Title: BIN2 – Bridging integrator 2 in Homo sapiens [Q9UBW5] (entries 1 to 158 of 316)

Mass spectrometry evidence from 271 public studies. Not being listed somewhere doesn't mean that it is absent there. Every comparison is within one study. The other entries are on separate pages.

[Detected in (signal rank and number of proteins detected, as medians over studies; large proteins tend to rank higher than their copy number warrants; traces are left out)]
• platelets | #79 of 3100 (7 studies, 60 to 390)
• blood platelets | #100 of 1900 (3 studies, 56 to 150)
• peripheral blood mononuclear cells | #290 of 5900 (5 studies, 190 to 970)
• leukocytes | #140 of 880 (1 study)
• neutrophils | #260 of 2900 (5 studies, 140 to 580)
• blood neutrophils | #360 of 3500 (10 studies, middle half 300 to 490)
• CD3+ T cells | #360 of 3100 (1 study)
• white blood cells | #300 of 2100 (2 studies, 240 to 370)
• monocytes | #390 of 2900 (4 studies, 290 to 1600)
• memory T cells | #540 of 5500 (1 study)
• regulatory T cells | #410 of 3100 (1 study)
• umbilical cord blood | #350 of 2200 (1 study)
• spleen | #440 of 3200 (1 study)
• conventional CD4+ T cells | #440 of 3000 (1 study)
• naive T cells | #630 of 5400 (1 study)
• intermediate monocytes | #560 of 4100 (1 study)
• CD8+ T cells | #400 of 2100 (3 studies, 340 to 540)
• CD4+CCR6+ T cells | #620 of 5000 (1 study)
• CD8+ T cell clones | #470 of 2800 (1 study)
• OCI-AML2 cells | #860 of 6100 (1 study)
• circulating osteoprogenitor cells | #610 of 2900 (1 study)
• CD8+ CAR-T cells | #930 of 6400 (1 study)
• NCI-H929 cells | #1100 of 8500 (1 study)
• T cells | #730 of 3900 (6 studies, 270 to 2700)
• B cells | #780 of 4400 (2 studies, 460 to 1100)
• skeletal muscle interstitial fluid | #230 of 380 (1 study)
• T-ALL cells | #1000 of 7500 (1 study)
• CD34+ hematopoietic stem/progenitor cells | #1000 of 7000 (1 study)
• iPSC-derived microglia | #1000 of 6500 (3 studies, 810 to 1000)
• low-density neutrophils | #740 of 3200 (1 study)
• mural thrombus | #540 of 1700 (1 study)
• U1 cells (Homo sapiens with Human immunodeficiency virus 1) | #1100 of 6400 (1 study)
• uterine fluid | #660 of 2400 (1 study)
• peripheral blood leukocytes | #850 of 4100 (1 study)
• KMS-34 cells | #930 of 4700 (1 study)
• HEL cells | #1000 of 5500 (1 study)
• bone marrow | #860 of 3800 (2 studies, 820 to 900)
• ML-2 cells | #1100 of 5800 (1 study)
• MM.1S cells | #1100 of 5600 (8 studies, middle half 860 to 1400)
• bronchoalveolar lavage fluid (Homo sapiens with Severe acute respiratory syndrome coronavirus 2) | #390 of 720 (1 study)
• leukemic stem/progenitor cells | #1300 of 7800 (1 study)
• NB4 cells | #1000 of 4900 (2 studies, 880 to 1200)
• AML blasts | #1100 of 5800 (2 studies, 770 to 1400)
• blood serum | #540 of 1300 (1 study)
• HEL92.1.7 cells | #1100 of 5800 (1 study)
• mobilized peripheral blood CD34+ cells | #1400 of 8300 (1 study)
• thrombus | #660 of 1800 (2 studies, 300 to 1000)
• chronic lymphocytic leukemia cells | #1000 of 3800 (3 studies, 960 to 1000)
• CD34+ bone marrow cells | #1000 of 4100 (1 study)
• peripheral blood leukemia cells | #1300 of 5600 (3 studies, 1200 to 1500)
• thymus | #940 of 3100 (1 study)
• blood plasma | #440 of 670 (3 studies, 240 to 580)
• CD4+ CAR-T cells | #1200 of 5100 (1 study)
• trophoblast stem cells | #1300 of 5200 (2 studies, 590 to 1900)
• THP-1 cells | #1300 of 5100 (15 studies, middle half 1000 to 1700)
• activated CD4+ T cells | #1100 of 3400 (1 study)
• KBM-7 cells | #1600 of 7500 (1 study)
• induced regulatory T cells | #1100 of 3500 (1 study)
• placenta barrier model | #1600 of 7000 (1 study)
• PL-21 cells | #1500 of 5700 (1 study)
• peripheral blood AML blasts | #1400 of 5500 (1 study)
• bone marrow plasma cells | #1400 of 4900 (2 studies, 810 to 1900)
• monocyte-derived dendritic cells | #910 of 2100 (1 study)
• gingival crevicular fluid | #590 of 880 (1 study)
• HSB-2 cells | #1200 of 3300 (1 study)
• AML cells | #1500 of 5800 (4 studies, 1100 to 3100)
• saliva (microbial community with Homo sapiens) | #750 of 1400 (1 study)
• MV4-11 cells | #1700 of 6700 (5 studies, 880 to 6500)
• macrophages | #1300 of 3600 (2 studies, 1200 to 1300)
• blood | #930 of 2000 (2 studies, 330 to 1500)
• OPM-2 cells | #1900 of 8100 (1 study)
• tonsil | #1300 of 3600 (2 studies)
• gingival crevicular fluid (Homo sapiens with microbial community) | #1100 of 2500 (1 study)
• OCI-AML5 cells | #1600 of 5900 (1 study)
• SET-2 cells | #1700 of 5900 (1 study)
• microglia | #1800 of 7200 (1 study)
• CCRF-CEM cells | #1300 of 3600 (1 study)
• pleura | #1700 of 5500 (1 study)
• THP-1 cells (Homo sapiens with Mycobacterium marinum) | #1200 of 3100 (1 study)
• OCI-AML3 cells | #1600 of 5100 (2 studies)
• PLB-985 cells | #1700 of 5900 (1 study)
• bone marrow leukemic blasts | #1100 of 2200 (1 study)
• CD4+ T cells | #1200 of 2700 (3 studies, 580 to 1300)
• MUTZ-3 cells | #1500 of 4200 (1 study)
• U937 cells | #1800 of 5800 (5 studies, 590 to 2400)
• nasal secretions | #870 of 1400 (1 study)
• mature monocyte-derived dendritic cells (Homo sapiens with human herpesvirus 1) | #1400 of 3800 (1 study)
• mature monocyte-derived dendritic cells (Homo sapiens with human herpesvirus 2) | #1500 of 3800 (1 study)
• monocyte-derived macrophages | #1500 of 3900 (8 studies, middle half 1400 to 1600)
• bronchoalveolar lavage fluid | #1400 of 3300 (2 studies, 460 to 2300)
• EOL-1 cells | #1800 of 5900 (1 study)
• KG-1a cells | #1900 of 6000 (1 study)
• THP-1 macrophages (Homo sapiens with Vaccinia virus) | #2100 of 7200 (1 study)
• MOLT-16 cells | #1400 of 3400 (1 study)
• skin-derived mast cells | #1600 of 4100 (1 study)
• monocyte-derived mature dendritic cells (Homo sapiens with Human alphaherpesvirus 2) | #1600 of 3900 (1 study)
• lung | #2400 of 8800 (3 studies, 2100 to 2800)
• monocyte-derived mature dendritic cells | #1600 of 3900 (1 study)
• THP-1 macrophages | #1800 of 4900 (7 studies, 1500 to 2700)
• pelvis | #1900 of 5400 (1 study)
• monocytes (Homo sapiens with Zika virus) | #1400 of 2800 (1 study)
• ME-1 cells | #2000 of 5800 (1 study)
• HPB-ALL cells | #1500 of 3200 (1 study)
• MOLT-4 cells | #2000 of 5600 (2 studies, 1500 to 2500)
• SKM-1 cells | #2100 of 6000 (1 study)
• monocyte-derived mature dendritic cells (Homo sapiens with Human alphaherpesvirus 1) | #1700 of 3900 (1 study)
• colon | #1900 of 4800 (3 studies, 1500 to 3500)
• vertebra | #2100 of 5700 (1 study)
• mature monocyte-derived dendritic cells | #1800 of 3800 (1 study)
• pancreatic tumor | #2600 of 8200 (2 studies, 2100 to 3200)
• THP-1 cells (Homo sapiens with Semliki Forest virus) | #2100 of 4900 (1 study)
• parietal cortex | #1800 of 3700 (1 study)
• temporal lobe | #1900 of 3800 (1 study)
• pelvis bone marrow | #2300 of 5500 (1 study)
• AMO-1 cells | #2200 of 5300 (1 study)
• pancreatic stroma | #1400 of 2000 (1 study)
• metastatic tumor | #1400 of 2100 (1 study)
• hematopoietic stem cells | #1800 of 3500 (1 study)
• MM6 cells | #2400 of 5900 (1 study)
• SIG-M5 cells | #2400 of 5800 (1 study)
• kidney | #1700 of 2900 (1 study)
• RPMI-8226 cells | #2500 of 6200 (2 studies, 2300 to 2700)
• acute myeloid leukemia cells | #2100 of 4300 (1 study)
• 3D bone model | #1900 of 3300 (1 study)
• Mono-Mac-6 cells | #2500 of 6000 (1 study)
• Jurkat cells | #2600 of 6200 (15 studies, middle half 2000 to 3200)
• KG-1 cells | #2600 of 6000 (1 study)
• SD-1 cells | #2600 of 5700 (1 study)
• metastatic pancreatic ductal adenocarcinoma tumor | #2900 of 7000 (1 study)
• adipose tissue mast cells | #1900 of 3000 (1 study)
• lymphoma cell lines | #3400 of 9100 (1 study)
• skull | #2600 of 5100 (1 study)
• occipital artery | #2300 of 4200 (1 study)
• breast tumor | #2800 of 5800 (2 studies, 2400 to 3100)
• sonicate fluid | #1900 of 2700 (1 study)
• MEG-01 cells | #3100 of 7300 (2 studies, 1200 to 5000)
• skin mast cells | #2000 of 2900 (1 study)
• lung tumor | #2900 of 5700 (4 studies, 1500 to 3400)
• UT-7 cells | #2900 of 5900 (1 study)
• SEM cells | #3500 of 8100 (1 study)
• head and neck squamous cell carcinoma tumor | #3800 of 9200 (1 study)
• LOUCY cells | #2400 of 3600 (1 study)
• HL-60 cells | #3100 of 5700 (3 studies, 2800 to 3500)
• SK-N-BE(2) cells | #3500 of 7600 (1 study)
• mesenchymal stem cells | #3600 of 7500 (1 study)
• vertebra bone marrow | #3100 of 5400 (1 study)
• melanoma | #3300 of 6100 (2 studies, 3100 to 3400)
• tumor-associated macrophages | #2900 of 4700 (2 studies, 1800 to 3900)
• breast | #3300 of 5900 (1 study)
• T2 cells | #3000 of 4700 (1 study)
• tumor | #3600 of 6200 (1 study)
• carotid atherosclerotic plaque | #3000 of 4400 (1 study)
• colorectal tumor | #4700 of 10000 (1 study)
• Kasumi-1 cells | #3600 of 5900 (1 study)
• JJN-3 cells | #4500 of 8400 (1 study)
• synovial membrane | #4100 of 7000 (1 study)
• liver | #3700 of 5500 (4 studies, 2700 to 4200)
• MDA-MB-468 cells | #4200 of 6700 (1 study)